**Protein abundance in untreated human K562 leukemia cells [1-292 of 8182]**

K562 is a human cell line established from a patient with chronic myeloid leukemia in blast crisis. It carries the BCR-ABL1 fusion and grows in suspension with some erythroid features. These are the vehicle-treated control cells from an experiment on how a coffee extract affects histone acetylation and MYC-driven gene expression, analysed as whole-cell lysates.

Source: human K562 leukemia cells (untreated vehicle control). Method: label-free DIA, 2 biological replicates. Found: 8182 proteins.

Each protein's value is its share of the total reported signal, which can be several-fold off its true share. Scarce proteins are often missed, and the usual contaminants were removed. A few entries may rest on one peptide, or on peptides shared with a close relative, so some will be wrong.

| rank | gene | abundance (ppm) |
| --- | --- | --- |
| 1 | ACTG1 | 18000 |
| 2 | HSP90AB1 | 14000 |
| 3 | HSP90AA1 | 13000 |
| 4 | HSP90B1 | 11000 |
| 5 | TUBB3 | 8700 |
| 6 | PPIA | 8600 |
| 7 | HSPA5 | 7500 |
| 8 | TUBB6 | 7200 |
| 9 | EEF1A1 | 7200 |
| 10 | ENO1 | 7000 |
| 11 | NPM1 | 6800 |
| 12 | TUBA4A | 6100 |
| 13 | YWHAE | 5600 |
| 14 | TUBA1C | 5600 |
| 15 | GOT2 | 5600 |
| 16 | TUBB | 5500 |
| 17 | HNRNPA1 | 5300 |
| 18 | HSPA1L | 5000 |
| 19 | GAPDH | 5000 |
| 20 | HSPA1A/HSPA1B | 4800 |
| 21 | HSPA8 | 4700 |
| 22 | RPS27A | 4400 |
| 23 | HSPB1 | 3900 |
| 24 | VIM | 3800 |
| 25 | ALDOA | 3600 |
| 26 | HNRNPA2B1 | 3500 |
| 27 | CDK1 | 3500 |
| 28 | SOD1 | 3200 |
| 29 | HSPA9 | 3100 |
| 30 | RPLP2 | 3000 |
| 31 | LDHA | 2800 |
| 32 | LDHB | 2800 |
| 33 | HNRNPC | 2800 |
| 34 | CALR | 2800 |
| 35 | SERPINH1 | 2800 |
| 36 | TUBB4B | 2700 |
| 37 | C1QBP | 2700 |
| 38 | HNRNPK | 2600 |
| 39 | RANBP1 | 2600 |
| 40 | TXN | 2500 |
| 41 | SET | 2500 |
| 42 | PDIA6 | 2500 |
| 43 | DDX21 | 2500 |
| 44 | PRDX1 | 2500 |
| 45 | HNRNPU | 2300 |
| 46 | HSD17B4 | 2300 |
| 47 | RPL14 | 2300 |
| 48 | EEF2 | 2300 |
| 49 | HNRNPA3 | 2300 |
| 50 | YWHAZ | 2300 |
| 51 | EIF5A | 2300 |
| 52 | MSN | 2200 |
| 53 | CANX | 2200 |
| 54 | EEF1G | 2100 |
| 55 | TKT | 2100 |
| 56 | EIF4A1 | 2000 |
| 57 | API5 | 2000 |
| 58 | NCL | 2000 |
| 59 | MYBBP1A | 2000 |
| 60 | ANXA11 | 2000 |
| 61 | PRDX6 | 2000 |
| 62 | HSPD1 | 1900 |
| 63 | PDIA3 | 1900 |
| 64 | VDAC2 | 1800 |
| 65 | WEE1 | 1800 |
| 66 | RPSA | 1700 |
| 67 | H3-7 | 1700 |
| 68 | URB1 | 1700 |
| 69 | UBE2L3 | 1600 |
| 70 | ACTN4 | 1600 |
| 71 | STMN1 | 1600 |
| 72 | TM9SF4 | 1600 |
| 73 | ANXA1 | 1600 |
| 74 | YWHAG | 1600 |
| 75 | GIT1 | 1600 |
| 76 | GLO1 | 1600 |
| 77 | STIP1 | 1600 |
| 78 | RPL22 | 1500 |
| 79 | PAICS | 1500 |
| 80 | HMGB1 | 1500 |
| 81 | TFRC | 1500 |
| 82 | ANP32B | 1400 |
| 83 | TTF2 | 1400 |
| 84 | HNRNPF | 1400 |
| 85 | SUN2 | 1400 |
| 86 | HNRNPD | 1400 |
| 87 | PLA2G15 | 1400 |
| 88 | SSB | 1400 |
| 89 | RAN | 1400 |
| 90 | PDHA1 | 1400 |
| 91 | RACK1 | 1300 |
| 92 | GANAB | 1300 |
| 93 | STMN2 | 1300 |
| 94 | FXR2 | 1300 |
| 95 | EEF1D | 1300 |
| 96 | DIDO1 | 1300 |
| 97 | EIF2B3 | 1300 |
| 98 | CKB | 1300 |
| 99 | PPIB | 1300 |
| 100 | VAPA | 1300 |
| 101 | RPL7 | 1300 |
| 102 | RPS3A | 1300 |
| 103 | PCNA | 1300 |
| 104 | SUB1 | 1200 |
| 105 | DDX17 | 1200 |
| 106 | PDIA4 | 1200 |
| 107 | PKM | 1200 |
| 108 | YWHAQ | 1200 |
| 109 | DDX39B | 1200 |
| 110 | HNRNPM | 1200 |
| 111 | PRKCSH | 1200 |
| 112 | FLNA | 1200 |
| 113 | SRSF3 | 1200 |
| 114 | FSCN1 | 1200 |
| 115 | DYNC1LI2 | 1100 |
| 116 | GPI | 1100 |
| 117 | AMPD2 | 1100 |
| 118 | GDI2 | 1100 |
| 119 | KRT8 | 1100 |
| 120 | CACYBP | 1100 |
| 121 | SUMO2 | 1100 |
| 122 | NAP1L1 | 1100 |
| 123 | ATP5F1B | 1100 |
| 124 | RPLP0 | 1100 |
| 125 | GOLGB1 | 1100 |
| 126 | MTF2 | 1100 |
| 127 | HNRNPL | 1100 |
| 128 | SPTB | 1000 |
| 129 | UBE2O | 1000 |
| 130 | TPM4 | 1000 |
| 131 | PRPF4 | 1000 |
| 132 | TPM3 | 1000 |
| 133 | PPA2 | 1000 |
| 134 | BUB3 | 1000 |
| 135 | HNRNPH1 | 1000 |
| 136 | TAF15 | 1000 |
| 137 | PPA1 | 1000 |
| 138 | TUFM | 1000 |
| 139 | EPB41L2 | 1000 |
| 140 | FKBP4 | 1000 |
| 141 | SFPQ | 990 |
| 142 | VCP | 990 |
| 143 | SRSF1 | 990 |
| 144 | PARP1 | 990 |
| 145 | CLTC | 990 |
| 146 | ABCE1 | 980 |
| 147 | HSPA4 | 970 |
| 148 | NAP1L4 | 970 |
| 149 | RBMX | 970 |
| 150 | HMGB2 | 960 |
| 151 | MISP3 | 940 |
| 152 | CCT8 | 930 |
| 153 | EEF1B2 | 930 |
| 154 | RPL27A | 930 |
| 155 | KRT19 | 930 |
| 156 | PLEC | 920 |
| 157 | PAIP1 | 920 |
| 158 | NUDC | 910 |
| 159 | NADK2 | 900 |
| 160 | YWHAB | 900 |
| 161 | DHX57 | 880 |
| 162 | RPS6 | 880 |
| 163 | LRPPRC | 870 |
| 164 | MDH2 | 870 |
| 165 | CALU | 860 |
| 166 | IMPDH2 | 850 |
| 167 | CCT5 | 840 |
| 168 | CLIC1 | 840 |
| 169 | CCT3 | 840 |
| 170 | SERBP1 | 840 |
| 171 | G6PD | 830 |
| 172 | HMGA1 | 830 |
| 173 | LGALS1 | 830 |
| 174 | XRCC6 | 820 |
| 175 | P4HB | 810 |
| 176 | TPI1 | 810 |
| 177 | TPM1 | 810 |
| 178 | RPL9 | 810 |
| 179 | IGF2BP1 | 810 |
| 180 | LRRC59 | 800 |
| 181 | AHNAK | 800 |
| 182 | RPS9 | 790 |
| 183 | OSBPL9 | 780 |
| 184 | KPNB1 | 780 |
| 185 | XRCC5 | 780 |
| 186 | DHX9 | 780 |
| 187 | ARHGDIA | 780 |
| 188 | RPS7 | 780 |
| 189 | PDCD6IP | 770 |
| 190 | CPNE1 | 770 |
| 191 | FERMT3 | 770 |
| 192 | PTBP1 | 770 |
| 193 | RPN1 | 770 |
| 194 | NASP | 760 |
| 195 | ILF2 | 760 |
| 196 | PGK1 | 760 |
| 197 | ST13 | 750 |
| 198 | HNRNPDL | 750 |
| 199 | ANXA2 | 740 |
| 200 | NME1 | 740 |
| 201 | RTN4 | 740 |
| 202 | HSPH1 | 730 |
| 203 | AHCY | 720 |
| 204 | PABPC4 | 720 |
| 205 | WARS1 | 720 |
| 206 | RPS23 | 720 |
| 207 | YARS1 | 710 |
| 208 | METTL17 | 710 |
| 209 | PTGES3 | 710 |
| 210 | HNRNPAB | 710 |
| 211 | PGD | 700 |
| 212 | ACSL1 | 700 |
| 213 | NONO | 700 |
| 214 | SRSF7 | 690 |
| 215 | PABPC1 | 690 |
| 216 | CAPZA1 | 690 |
| 217 | YBX1 | 690 |
| 218 | CSE1L | 680 |
| 219 | ROCK2 | 680 |
| 220 | MATR3 | 680 |
| 221 | PTCD3 | 680 |
| 222 | ERP44 | 670 |
| 223 | RPL4 | 670 |
| 224 | ZNF638 | 670 |
| 225 | CRKL | 670 |
| 226 | PPP4R3B | 670 |
| 227 | MACO1 | 670 |
| 228 | TARS1 | 670 |
| 229 | OLA1 | 660 |
| 230 | PTPN11 | 660 |
| 231 | UBA1 | 660 |
| 232 | ISYNA1 | 660 |
| 233 | UTP6 | 660 |
| 234 | EMC7 | 650 |
| 235 | CBX3 | 650 |
| 236 | SAE1 | 650 |
| 237 | PA2G4 | 650 |
| 238 | RPL8 | 650 |
| 239 | ERP29 | 650 |
| 240 | SYNCRIP | 650 |
| 241 | HNRNPH3 | 650 |
| 242 | DHX30 | 640 |
| 243 | COA1 | 640 |
| 244 | RPL17 | 640 |
| 245 | CDK11B | 640 |
| 246 | RBM28 | 630 |
| 247 | TRAP1 | 630 |
| 248 | SRSF4 | 630 |
| 249 | KRT18 | 620 |
| 250 | RPL5 | 620 |
| 251 | NACA | 620 |
| 252 | KHDRBS1 | 620 |
| 253 | DNAJB4 | 620 |
| 254 | FBL | 610 |
| 255 | DNAJA1 | 610 |
| 256 | MTERF3 | 610 |
| 257 | DARS1 | 600 |
| 258 | IARS2 | 600 |
| 259 | VDAC1 | 600 |
| 260 | NAA35 | 600 |
| 261 | SMG1 | 600 |
| 262 | PRKDC | 600 |
| 263 | CTR9 | 590 |
| 264 | HDGF | 590 |
| 265 | NME2 | 590 |
| 266 | IQGAP2 | 590 |
| 267 | SEC16A | 590 |
| 268 | RAD23B | 590 |
| 269 | RPL21 | 580 |
| 270 | NCKAP1 | 580 |
| 271 | ZNF207 | 580 |
| 272 | FASN | 580 |
| 273 | EPRS1 | 580 |
| 274 | ILF3 | 570 |
| 275 | G3BP1 | 570 |
| 276 | PCBP1 | 570 |
| 277 | MACF1 | 570 |
| 278 | ACLY | 570 |
| 279 | NUP98 | 570 |
| 280 | RNPEP | 560 |
| 281 | RPL27 | 560 |
| 282 | EPB41 | 560 |
| 283 | TXNDC5 | 560 |
| 284 | L2HGDH | 560 |
| 285 | SND1 | 560 |
| 286 | PRDX4 | 560 |
| 287 | NOMO2 | 550 |
| 288 | ATIC | 550 |
| 289 | HNRNPR | 550 |
| 290 | ANP32A | 540 |
| 291 | DDX5 | 540 |
| 292 | LRRFIP1 | 540 |

Cytoskeletal proteins, the HSP90 and HSP70 chaperone families, ER folding factors such as BiP, endoplasmin and calreticulin, glycolytic enzymes and the translation elongation factor EEF1A1 make up most of the top of the list. This is typical for a fast-growing cultured cell line.